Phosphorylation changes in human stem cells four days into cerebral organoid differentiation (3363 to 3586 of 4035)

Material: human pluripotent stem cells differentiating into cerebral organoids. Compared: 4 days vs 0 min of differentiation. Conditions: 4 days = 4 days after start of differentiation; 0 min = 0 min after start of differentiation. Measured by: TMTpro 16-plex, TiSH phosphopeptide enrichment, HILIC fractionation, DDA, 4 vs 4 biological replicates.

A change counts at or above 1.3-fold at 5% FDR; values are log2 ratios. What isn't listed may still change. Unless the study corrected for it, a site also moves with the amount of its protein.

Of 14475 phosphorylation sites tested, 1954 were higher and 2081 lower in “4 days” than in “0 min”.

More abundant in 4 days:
Symbol,Site,Protein id,Protein,Log2 fold change,Consistent replicates,q
LCA5,S42,Q86VQ0,Lebercilin,+0.5,4/4,0.02
ZNF691,S39,Q5VV52,Zinc finger protein 691,+0.5,4/4,0.02
PML,S505,P29590,Protein PML,+0.5,4/4,0.01
PAPOLA,S654,P51003,Poly(A) polymerase alpha,+0.5,4/4,0.02
HNRNPC,S240,P07910,Heterogeneous nuclear ribonucleoproteins C1/C2,+0.5,4/4,0.006
MPRIP,S993,Q6WCQ1,Myosin phosphatase Rho-interacting protein,+0.5,3/3,0.04
ZNF462,S1090,Q96JM2,Zinc finger protein 462,+0.5,4/4,0.006
PKN2,S110,Q16513,Serine/threonine-protein kinase N2,+0.5,3/3,0.04
NCOA3,S857,Q9Y6Q9,Nuclear receptor coactivator 3,+0.5,3/3,0.05
MAP1A,S667,P78559,Microtubule-associated protein 1A,+0.5,4/4,0.01
MAP1A,S1654,P78559,Microtubule-associated protein 1A,+0.5,4/4,0.008
TFAP4,S139,Q01664,Transcription factor AP-4,+0.5,4/4,0.009
ARHGAP33,S570,O14559,Rho GTPase-activating protein 33,+0.5,3/3,0.04
NCBP1,S674,Q09161,Nuclear cap-binding protein subunit 1,+0.5,4/4,0.02
GPRASP2,S512,Q96D09,G-protein coupled receptor-associated sorting protein 2,+0.5,4/4,0.03
SMG9,T56,Q9H0W8,Nonsense-mediated mRNA decay factor SMG9,+0.5,4/4,0.02
NFRKB,S226,Q6P4R8,Nuclear factor related to kappa-B-binding protein,+0.5,4/4,0.04
AKAP5,S178,P24588,A-kinase anchor protein 5,+0.5,4/4,0.04
ZNF777,S47,Q9ULD5,Zinc finger protein 777,+0.5,3/3,0.05
CIZ1,S350,Q9ULV3,Cip1-interacting zinc finger protein,+0.5,3/3,0.03
MECP2,S360,P51608,Methyl-CpG-binding protein 2,+0.5,4/4,0.02
PPP1R7,S27,Q15435,Protein phosphatase 1 regulatory subunit 7,+0.5,4/4,0.01
AMBRA1,S1205,Q9C0C7,Activating molecule in BECN1-regulated autophagy protein 1,+0.5,3/3,0.05
SMC4,S41,Q9NTJ3,Structural maintenance of chromosomes protein 4,+0.5,4/4,0.007
ZMYM4,S1030,Q5VZL5,Zinc finger MYM-type protein 4,+0.5,3/3,0.03
TBC1D4,S588,O60343,TBC1 domain family member 4,+0.5,4/4,0.03
RBMX2,S313,Q9Y388,"RNA-binding motif protein, X-linked 2",+0.5,4/4,0.01
EMSY,S173,Q7Z589,BRCA2-interacting transcriptional repressor EMSY,+0.5,4/4,0.01
ZC3H18,S173,Q86VM9,Zinc finger CCCH domain-containing protein 18,+0.5,4/4,0.02
KTN1,S75,Q86UP2,Kinectin,+0.5,4/4,0.005
CHAMP1,S173,Q96JM3,Chromosome alignment-maintaining phosphoprotein 1,+0.4,3/3,0.02
GLCCI1,S397,Q86VQ1,Glucocorticoid-induced transcript 1 protein,+0.4,4/4,0.02
ZKSCAN2,S136,Q63HK3,Zinc finger protein with KRAB and SCAN domains 2,+0.4,3/3,0.04
FAM131B,S313,Q86XD5,Protein FAM131B,+0.4,4/4,0.04
KMT2C,S4034,Q8NEZ4,Histone-lysine N-methyltransferase 2C,+0.4,3/3,0.02
TP53BP1,S1113,Q12888,TP53-binding protein 1,+0.4,4/4,0.01
MAPK4,S186,P31152,Mitogen-activated protein kinase 4,+0.4,4/4,0.02
C7orf43,S248,B3KNS5,Trafficking protein particle complex subunit 14,+0.4,4/4,0.03
KDM6A,S769,O15550,Lysine-specific demethylase 6A,+0.4,3/3,0.02
DIP2B,T104,Q9P265,Disco-interacting protein 2 homolog B,+0.4,3/3,0.04
SETD5,S1125,Q9C0A6,SET domain-containing protein 5,+0.4,4/4,0.008
EPB41,T60,P11171,Protein 4.1,+0.4,4/4,0.03
TPM1,S87,P09493,Tropomyosin alpha-1 chain,+0.4,3/3,0.05
SRSF4,S78,Q08170,Serine/arginine-rich splicing factor 4,+0.4,4/4,0.01
KIF21B,S1222,O75037,Kinesin-like protein KIF21B,+0.4,3/3,0.04
KIDINS220,S918,Q9ULH0,Kinase D-interacting substrate of 220 kDa,+0.4,4/4,0.02
MIEF1,S59,B0QY95,Mitochondrial dynamics protein MID51,+0.4,4/4,0.03
SOS1,S1275,Q07889,Son of sevenless homolog 1,+0.4,4/4,0.04
MKL1,T450,E7ER32,MKL/myocardin-like protein 1,+0.4,4/4,0.03
MDC1,T1302,Q14676,Mediator of DNA damage checkpoint protein 1,+0.4,3/3,0.04
FMNL3,S174,Q8IVF7,Formin-like protein 3,+0.4,3/3,0.05
PBRM1,S1453,Q86U86,Protein polybromo-1,+0.4,4/4,0.007
STT3B,S499,Q8TCJ2,Dolichyl-diphosphooligosaccharide--protein glycosyltransferase subunit STT3B,+0.4,4/4,0.03
ATRX,S889,P46100,Transcriptional regulator ATRX,+0.4,4/4,0.03
HNRNPH1,S104,P31943,Heterogeneous nuclear ribonucleoprotein H,+0.4,4/4,0.008
ALPK3,S1653,Q96L96,Alpha-protein kinase 3,+0.4,4/4,0.01
MAP3K20,S637,Q9NYL2,Mitogen-activated protein kinase kinase kinase 20,+0.4,4/4,0.01
EIF4G3,S495,O43432,Eukaryotic translation initiation factor 4 gamma 3,+0.4,4/4,0.02
NCOA3,S551,Q9Y6Q9,Nuclear receptor coactivator 3,+0.4,3/3,0.04
TRAF3IP1,S476,Q8TDR0,TRAF3-interacting protein 1,+0.4,4/4,0.03
FAM156A,S11,Q8NDB6,Protein FAM156A/FAM156B,+0.4,4/4,0.04
SCRIB,S1566,A0A0G2JNZ2,Protein scribble homolog,+0.4,4/4,0.02
FOXK2,S428,Q01167,Forkhead box protein K2,+0.4,4/4,0.01
NCOR2,S2223,Q9Y618,Nuclear receptor corepressor 2,+0.4,4/4,0.03
SRRM2,S1552,Q9UQ35,Serine/arginine repetitive matrix protein 2,+0.4,4/4,0.02
CEP131,S89,Q9UPN4,Centrosomal protein of 131 kDa,+0.4,3/3,0.02
LASP1,S146,Q14847,LIM and SH3 domain protein 1,+0.4,4/4,0.03
MAP3K1,S266,Q13233,Mitogen-activated protein kinase kinase kinase 1,+0.4,4/4,0.01
BRWD3,S1579,Q6RI45,Bromodomain and WD repeat-containing protein 3,+0.4,3/3,0.03
ZNF618,S216,Q5T7W0,Zinc finger protein 618,+0.4,4/4,0.04
RRM1,T751,P23921,Ribonucleoside-diphosphate reductase large subunit,+0.4,4/4,0.03
CCDC167,S42,Q9P0B6,Coiled-coil domain-containing protein 167,+0.4,4/4,0.05
MED22,S173,Q15528,Mediator of RNA polymerase II transcription subunit 22,+0.4,3/3,0.04
NCOA3,S694,Q9Y6Q9,Nuclear receptor coactivator 3,+0.4,3/3,0.05
SRCAP,S2610,A0A0A0MS59,Helicase SRCAP,+0.4,4/4,0.008
PHF14,S290,O94880,PHD finger protein 14,+0.4,3/3,0.03
LRCH4,S25,O75427,Leucine-rich repeat and calponin homology domain-containing protein 4,+0.4,4/4,0.03
DAB2IP,S53,Q5VWQ8,Disabled homolog 2-interacting protein,+0.4,4/4,0.03
ARL6IP4,S148,Q66PJ3,ADP-ribosylation factor-like protein 6-interacting protein 4,+0.4,4/4,0.006
GLCCI1,S258,Q86VQ1,Glucocorticoid-induced transcript 1 protein,+0.4,4/4,0.04
PRKRA,S18,O75569,Interferon-inducible double-stranded RNA-dependent protein kinase activator A,+0.4,4/4,0.04
UHRF1BP1,S922,H7C1J4,UHRF1-binding protein 1,+0.4,4/4,0.05
NUMA1,S1789,Q14980,Nuclear mitotic apparatus protein 1,+0.4,4/4,0.007
ZNF48,S416,Q96MX3,Zinc finger protein 48,+0.4,4/4,0.007
CEP170,S838,Q5SW79,Centrosomal protein of 170 kDa,+0.4,4/4,0.03
ZNF711,T221,Q9Y462,Zinc finger protein 711,+0.4,4/4,0.04
NEK9,T333,Q8TD19,Serine/threonine-protein kinase Nek9,+0.4,4/4,0.03
PABIR1,S143,Q96E09,PPP2R1A-PPP2R2A-interacting phosphatase regulator 1,+0.4,4/4,0.02
SLC23A2,S646,Q9UGH3,Solute carrier family 23 member 2,+0.4,4/4,0.04
SRRT,T544,Q9BXP5,Serrate RNA effector molecule homolog,+0.4,4/4,0.006
HNRNPUL2,S226,Q1KMD3,Heterogeneous nuclear ribonucleoprotein U-like protein 2,+0.4,4/4,0.02
ARID1B,S1831,Q8NFD5,AT-rich interactive domain-containing protein 1B,+0.4,4/4,0.02
PIK3C2A,S338,O00443,Phosphatidylinositol 4-phosphate 3-kinase C2 domain-containing subunit alpha,+0.4,4/4,0.01
ZNF219,S16,Q9P2Y4,Zinc finger protein 219,+0.4,4/4,0.02
DIDO1,S1019,Q9BTC0,Death-inducer obliterator 1,+0.4,4/4,0.02
ARID4A,S864,P29374,AT-rich interactive domain-containing protein 4A,+0.4,4/4,0.008
WRNIP1,T116,Q96S55,ATPase WRNIP1,+0.4,4/4,0.02
CTNNB1,S675,P35222,Catenin beta-1,+0.4,4/4,0.01
CREBZF,S50,Q9NS37,CREB/ATF bZIP transcription factor,+0.4,4/4,0.02
PNN,S413,Q9H307,Pinin,+0.4,4/4,0.01
RERE,S613,Q9P2R6,Arginine-glutamic acid dipeptide repeats protein,+0.4,4/4,0.01
BRD2,S298,P25440,Bromodomain-containing protein 2,+0.4,4/4,0.01
KLC2,S582,Q9H0B6,Kinesin light chain 2,+0.4,4/4,0.02
HUWE1,S2052,Q7Z6Z7,E3 ubiquitin-protein ligase HUWE1,+0.4,4/4,0.01
USP42,S1166,Q9H9J4,Ubiquitin carboxyl-terminal hydrolase 42,+0.4,4/4,0.03
HSPA2,S530,P54652,Heat shock-related 70 kDa protein 2,+0.4,4/4,0.04
PML,T867,P29590,Protein PML,+0.4,4/4,0.02
RBM15,S724,Q96T37,Putative RNA-binding protein 15,+0.4,4/4,0.01
MTA1,S449,Q13330,Metastasis-associated protein MTA1,+0.4,4/4,0.02
MAP1B,S1438,P46821,Microtubule-associated protein 1B,+0.4,4/4,0.02
BCLAF1,S512,Q9NYF8,Bcl-2-associated transcription factor 1,+0.4,4/4,0.007
ADD1,S586,P35611,Alpha-adducin,+0.4,4/4,0.04

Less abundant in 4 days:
Symbol,Site,Protein id,Protein name,Log2 fold change,Consistent replicates,q
LRCH3,S419,Q96II8,DISP complex protein LRCH3,-0.5,4/4,0.02
RAB11FIP5,S209,Q9BXF6,Rab11 family-interacting protein 5,-0.5,4/4,0.01
SRRM2,S204,Q9UQ35,Serine/arginine repetitive matrix protein 2,-0.5,4/4,0.04
RESF1,S1358,Q9HCM1,Retroelement silencing factor 1,-0.5,4/4,0.01
LUZP1,S745,Q86V48,Leucine zipper protein 1,-0.5,4/4,0.008
BLTP3B,S989,A0JNW5,Bridge-like lipid transfer protein family member 3B,-0.5,4/4,0.03
DKC1,S21,O60832,H/ACA ribonucleoprotein complex subunit DKC1,-0.5,4/4,0.01
COPA,S402,P53621,Coatomer subunit alpha,-0.5,3/3,0.02
DNAJB6,S277,O75190,DnaJ homolog subfamily B member 6,-0.5,4/4,0.01
NOL8,S267,Q76FK4,Nucleolar protein 8,-0.5,4/4,0.01
FGD6,S1293,Q6ZV73,"FYVE, RhoGEF and PH domain-containing protein 6",-0.5,4/4,0.01
PRRC2A,T782,P48634,Protein PRRC2A,-0.5,4/4,0.008
DNMT1,S154,P26358,DNA (cytosine-5)-methyltransferase 1,-0.5,4/4,0.006
LRCH3,S516,Q96II8,DISP complex protein LRCH3,-0.5,4/4,0.01
MYO9B,S1122,Q13459,Unconventional myosin-IXb,-0.5,4/4,0.006
LSR,S467,Q86X29,Lipolysis-stimulated lipoprotein receptor,-0.5,4/4,0.03
PAK4,S148,O96013,Serine/threonine-protein kinase PAK 4,-0.5,4/4,0.02
PDS5A,T1208,Q29RF7,Sister chromatid cohesion protein PDS5 homolog A,-0.5,4/4,0.02
CAMKV,T419,Q8NCB2,CaM kinase-like vesicle-associated protein,-0.5,4/4,0.04
CHAF1B,S458,Q13112,Chromatin assembly factor 1 subunit B,-0.5,4/4,0.006
RAB6A,S2,P20340,Ras-related protein Rab-6A,-0.5,3/3,0.03
CEP57,S53,Q86XR8,Centrosomal protein of 57 kDa,-0.5,3/3,0.03
TRIM28,S489,Q13263,Transcription intermediary factor 1-beta,-0.5,4/4,0.04
MYO18A,S987,Q92614,Unconventional myosin-XVIIIa,-0.5,4/4,0.03
STK39,S370,Q9UEW8,STE20/SPS1-related proline-alanine-rich protein kinase,-0.5,4/4,0.02
BPTF,S1300,Q12830,Nucleosome-remodeling factor subunit BPTF,-0.5,4/4,0.03
SNUPN,S350,O95149,Snurportin-1,-0.5,4/4,0.05
PBXIP1,S43,Q96AQ6,Pre-B-cell leukemia transcription factor-interacting protein 1,-0.5,4/4,0.01
AFDN,T1334,P55196,Afadin,-0.5,4/4,0.01
ZNF106,S1279,Q9H2Y7,Zinc finger protein 106,-0.5,4/4,0.02
LLGL2,S965,Q6P1M3,Lethal(2) giant larvae protein homolog 2,-0.5,4/4,0.03
PHB2,S267,Q99623,Prohibitin-2,-0.5,3/3,0.04
ANK2,S2127,Q01484,Ankyrin-2,-0.5,4/4,0.01
DNMT1,S152,P26358,DNA (cytosine-5)-methyltransferase 1,-0.5,4/4,0.03
JMJD1C,S761,A0A1W2PNZ9,Probable JmjC domain-containing histone demethylation protein 2C,-0.5,4/4,0.005
MICAL3,S1704,Q7RTP6,[F-actin]-monooxygenase MICAL3,-0.5,4/4,0.02
PKP2,S132,Q99959,Plakophilin-2,-0.5,4/4,0.02
CALCOCO1,S563,Q9P1Z2,Calcium-binding and coiled-coil domain-containing protein 1,-0.5,4/4,0.01
ZC3HAV1,S335,Q7Z2W4,Zinc finger CCCH-type antiviral protein 1,-0.5,3/3,0.05
SNTB1,S87,Q13884,Beta-1-syntrophin,-0.5,4/4,0.007
IRF2BPL,S662,Q9H1B7,Probable E3 ubiquitin-protein ligase IRF2BPL,-0.5,4/4,0.04
XRCC1,S268,P18887,DNA repair protein XRCC1,-0.5,4/4,0.006
USP14,T235,P54578,Ubiquitin carboxyl-terminal hydrolase 14,-0.5,3/3,0.03
POLM,S235,Q9H980,,-0.5,4/4,0.04
BRD7,S289,Q9NPI1,Bromodomain-containing protein 7,-0.5,4/4,0.03
PTBP1,S459,P26599,Polypyrimidine tract-binding protein 1,-0.5,4/4,0.02
LARP4,S722,Q71RC2,La-related protein 4,-0.5,4/4,0.008
SCRIB,S1486,A0A0G2JNZ2,Protein scribble homolog,-0.5,4/4,0.007
FBXO28,S344,Q9NVF7,F-box only protein 28,-0.5,4/4,0.02
NSRP1,S291,Q9H0G5,Nuclear speckle splicing regulatory protein 1,-0.5,4/4,0.05
ATP2B4,S328,P23634,Plasma membrane calcium-transporting ATPase 4,-0.5,4/4,0.01
PRRC2C,S2105,Q9Y520,Protein PRRC2C,-0.5,4/4,0.01
BRCA2,S93,P51587,Breast cancer type 2 susceptibility protein,-0.5,4/4,0.008
SPAG9,S109,O60271,C-Jun-amino-terminal kinase-interacting protein 4,-0.5,3/3,0.05
KIAA1468,S180,A0A2R8Y566,LisH domain and HEAT repeat-containing protein KIAA1468,-0.5,3/3,0.02
SRRM2,S1727,Q9UQ35,Serine/arginine repetitive matrix protein 2,-0.5,4/4,0.04
PARD3,S187,Q8TEW0,Partitioning defective 3 homolog,-0.5,4/4,0.007
LSR,S579,Q86X29,Lipolysis-stimulated lipoprotein receptor,-0.5,4/4,0.007
USP1,S327,O94782,Ubiquitin carboxyl-terminal hydrolase 1,-0.5,4/4,0.01
SEPTIN9,T49,Q9UHD8,Septin-9,-0.5,4/4,0.02
RAB13,S178,P51153,Ras-related protein Rab-13,-0.5,4/4,0.008
NOM1,S139,Q5C9Z4,Nucleolar MIF4G domain-containing protein 1,-0.5,4/4,0.02
DCLK1,S353,O15075,Serine/threonine-protein kinase DCLK1,-0.5,4/4,0.02
EIF2AK4,S672,Q9P2K8,eIF-2-alpha kinase GCN2,-0.5,3/3,0.03
NOLC1,S698,Q14978,Nucleolar and coiled-body phosphoprotein 1,-0.5,4/4,0.05
NET1,S21,Q7Z628,Neuroepithelial cell-transforming gene 1 protein,-0.5,4/4,0.04
EHBP1,S759,Q8NDI1,EH domain-binding protein 1,-0.5,4/4,0.007
TGIF1,S95,Q15583,Homeobox protein TGIF1,-0.5,3/3,0.05
MKI67,T1801,P46013,Proliferation marker protein Ki-67,-0.5,4/4,0.02
RANBP2,S2510,P49792,E3 SUMO-protein ligase RanBP2,-0.5,4/4,0.02
KAT6A,S812,Q92794,Histone acetyltransferase KAT6A,-0.5,4/4,0.02
SPEN,T1947,Q96T58,Msx2-interacting protein,-0.5,4/4,0.02
ANLN,T364,Q9NQW6,Anillin,-0.5,4/4,0.04
WDR62,S49,O43379,WD repeat-containing protein 62,-0.5,3/3,0.03
RASAL2,S758,Q9UJF2,Ras GTPase-activating protein nGAP,-0.5,4/4,0.04
PWWP2A,S525,Q96N64,PWWP domain-containing protein 2A,-0.5,4/4,0.02
MKI67,S827,P46013,Proliferation marker protein Ki-67,-0.5,4/4,0.04
AVEN,S261,Q9NQS1,Cell death regulator Aven,-0.5,4/4,0.01
ARHGEF40,T371,Q8TER5,Rho guanine nucleotide exchange factor 40,-0.5,4/4,0.008
TRIM2,S428,Q9C040,Tripartite motif-containing protein 2,-0.5,4/4,0.01
TYRO3,S869,Q06418,Receptor protein-tyrosine kinase,-0.5,4/4,0.01
PAPOLA,S509,P51003,Poly(A) polymerase alpha,-0.5,3/3,0.04
PALM2AKAP2,S1009,Q9Y2D5,PALM2-AKAP2 fusion protein,-0.5,4/4,0.03
HECW1,S68,Q76N89,E3 ubiquitin-protein ligase HECW1,-0.5,4/4,0.01
PAICS,S27,P22234,Bifunctional phosphoribosylaminoimidazole carboxylase/phosphoribosylaminoimidazole succinocarboxamide synthetase,-0.5,4/4,0.006
PALM2AKAP2,S624,Q9Y2D5,PALM2-AKAP2 fusion protein,-0.5,4/4,0.006
KIAA1033,T1157,A0A087X256,WASH complex subunit 7,-0.5,4/4,0.03
SCD,S198,O00767,Stearoyl-CoA desaturase,-0.5,4/4,0.03
ARHGAP12,S165,Q8IWW6,Rho GTPase-activating protein 12,-0.5,4/4,0.006
MYBBP1A,T1227,Q9BQG0,Myb-binding protein 1A,-0.5,4/4,0.009
MKI67,T1233,P46013,Proliferation marker protein Ki-67,-0.5,4/4,0.01
AASDH,S724,Q4L235,Acyl-CoA synthetase family member 4,-0.5,3/3,0.04
PEBP1,T42,P30086,Phosphatidylethanolamine-binding protein 1,-0.5,4/4,0.02
GIGYF1,S24,O75420,GRB10-interacting GYF protein 1,-0.5,4/4,0.007
WASHC2A,S498,Q641Q2,WASH complex subunit 2A,-0.5,4/4,0.01
TNKS1BP1,S435,Q9C0C2,182 kDa tankyrase-1-binding protein,-0.5,4/4,0.02
MBD3,S86,O95983,Methyl-CpG-binding domain protein 3,-0.5,4/4,0.02
TP53BP2,S556,Q13625,Apoptosis-stimulating of p53 protein 2,-0.5,4/4,0.01
SIPA1L1,S1528,O43166,Signal-induced proliferation-associated 1-like protein 1,-0.5,4/4,0.03
ZNF687,S1106,Q8N1G0,Zinc finger protein 687,-0.5,4/4,0.01
MKI67,S357,P46013,Proliferation marker protein Ki-67,-0.5,4/4,0.02
BPTF,S763,Q12830,Nucleosome-remodeling factor subunit BPTF,-0.5,4/4,0.007
ARFGEF1,S52,Q9Y6D6,Brefeldin A-inhibited guanine nucleotide-exchange protein 1,-0.5,4/4,0.02
TPX2,S486,Q9ULW0,Targeting protein for Xklp2,-0.5,4/4,0.01
IGF2BP1,S73,Q9NZI8,Insulin-like growth factor 2 mRNA-binding protein 1,-0.5,3/3,0.03
TOP2A,S1504,P11388,DNA topoisomerase 2-alpha,-0.5,4/4,0.01
DNTTIP2,S74,Q5QJE6,Deoxynucleotidyltransferase terminal-interacting protein 2,-0.5,3/3,0.04
TTF1,S64,Q15361,Transcription termination factor 1,-0.5,4/4,0.01
ZC3HC1,S335,Q86WB0,Nuclear-interacting partner of ALK,-0.5,4/4,0.005
MCM9,S952,Q9NXL9,DNA helicase MCM9,-0.5,4/4,0.02
BAIAP2L1,S331,Q9UHR4,BAR/IMD domain-containing adapter protein 2-like 1,-0.5,4/4,0.02
GRIP1,S762,Q9Y3R0,Glutamate receptor-interacting protein 1,-0.5,4/4,0.02